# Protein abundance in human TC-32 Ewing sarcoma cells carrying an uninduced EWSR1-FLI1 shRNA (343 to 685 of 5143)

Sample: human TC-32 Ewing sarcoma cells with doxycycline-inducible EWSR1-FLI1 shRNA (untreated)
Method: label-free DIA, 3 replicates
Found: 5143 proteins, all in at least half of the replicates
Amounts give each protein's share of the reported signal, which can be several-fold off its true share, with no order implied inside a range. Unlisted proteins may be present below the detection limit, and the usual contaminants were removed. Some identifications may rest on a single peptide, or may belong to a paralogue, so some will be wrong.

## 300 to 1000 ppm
ABCE1
ACADVL
ACAT1
ACAT2
ACO2
ACOT7
ACTR3
ADAR
ADH5
ADSS2
AHSA1
AK2
AKAP9
ALDH18A1
ALDH7A1
ALDH9A1
ALDOC
ALYREF
ANAPC1
ANP32B
AP2B1
ARHGAP17
ARPC2
ASNS
ASS1
ATL3
ATP1A1
ATP2A2
ATP6V1A
BASP1
BTF3
BUB3
C1QBP
CALU
CAPN1
CAPN2
CAPZA1
CAPZB
CARS2
CAV1
CBR1
CDC42
CDK1
CEP135
CERT1
CHD6
CHRD
CKAP5
CKB
CLIC4
CNDP2
COPB1
COPB2
COPG1
CSDE1
CSRP1
CTPS1
CYB5R3
DDB1
DDOST
DDX1
DDX39B
DDX46
DDX6
DGAT1
DNAJA1
DNAJB1
DNM1L
DOCK5
DPP3
DSTN
EEF1A2
EFNB1
EFTUD2
EIF2S1
EIF2S2
EIF3D
EIF3E
EIF3F
EIF3G
EIF3I
EIF3L
EIF4A3
EIF4G2
EIF4H
EIF5B
ENO2
EPB41
ERP29
ESYT1
ETF1
FDFT1
FUS
FXR1
G3BP2
GALNT2
GDI1
GFM1
GFPT1
GLO1
GNB1
GOT2
GSR
GSTO1
GTF2I
HADHB
HIP1R
HMGB1
HMGB2
HMGCS1
HNRNPA0
HNRNPDL
HNRNPR
HNRNPUL2
HSD17B4
HSP90AB2P
HYOU1
IDH2
IGF2R
IMMT
IPO7
IPO9
ITGA6
ITGB1
KARS1
KHDRBS1
KIF5B
KPNA2
LARP1
LGALS1
LMNB2
LRRC59
LRRFIP2
MAGEE1
MAPT
MARCKS
MARS1
MAT2B
MRPL16
MTDH
MYH10
MYO1C
NAA15
NAXE
NIBAN1
NME1
NNT
NOL11
NRDC
NUDC
NUMA1
OLA1
OTUB1
OTUD6B
PARK7
PCM1
PFAS
PKP4
PNP
PPIB
PRMT1
PRMT5
PRPF19
PRRC2C
PSMA2
PSMA6
PSMB1
PSMB4
PSMC1
PSMC2
PSMC3
PSMC4
PSMC5
PSMC6
PSMD1
PSMD11
PSMD13
PSMD3
PSME1
PSME2
PUF60
PYGB
RAB7A
RANBP1
RANGAP1
RARS1
RDX
RPA1
RPL21
RPL24
RPL28
RPL29
RPL32
RPL35
RPL35A
RPL38
RPLP0
RPLP2
RPS10
RPS20
RPS24
RRM1
RTCB
RUVBL1
RUVBL2
SAE1
SCAF8
SCCPDH
SCEL
SCRIB
SDHA
SEC31A
SEPTIN2
SEPTIN7
SEPTIN9
SERPINH1
SET
SF1
SF3A1
SF3B2
SKP1
SLC25A3
SLC7A5
SMC1A
SMC4
SNRNP70
SNRPD2
SNRPD3
SORD
SRRM2
SRRT
SRSF3
SRSF7
STAU1
STOML2
STRAP
SUPT6H
SYNE2
TALDO1
TARDBP
TBL3
TES
TFRC
TNPO1
TRAPPC9
TTLL12
TUBB4B
TUBB8
TXNRD1
UBA2
UBAP2L
UBR4
UGDH
UGGT1
UPF1
UQCRC1
UQCRC2
USO1
USP14
USP5
USP7
UTRN
VAT1
VDAC3
VPS35
WARS1
YARS1
YBX3

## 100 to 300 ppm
ADK
AIFM1
AK3
ARHGEF1
ARHGEF2
ATP5F1C
ATP6V1B2
ATXN10
CAT
CES4A
COG6
COL14A1
CTSB
CTTN
DDX3X
DECR1
DHCR24
EIF3M
EIF4B
EIF6
ELAVL1
FARSB
FAU
FBL
FEN1
FKBP3
FNBP1
GLRX3
H3C15
HADH
HMGB3
HNRNPH3
IPO4
ISYNA1
LASP1
LMAN1
LONP1
LRRK2
MACF1
MIF
MSH2
MT-CO2
MYBBP1A
NDUFA12
NDUFS1
NOP2
NOP56
PDHB
PGM1
PLAA
PLS3
PPP5C
PRKCB
PSMA4
PSMA5
PSMD8
RBM14
RBM46
RIPOR1
RRM2
SARS1
SCAMP3
SMC3
SNRPA
SRM
SSR1
TCOF1
TRA2B
TRIP12
TRIP6
TTN
TUBB2A
UBE2N
ZC3H15
ZMYND8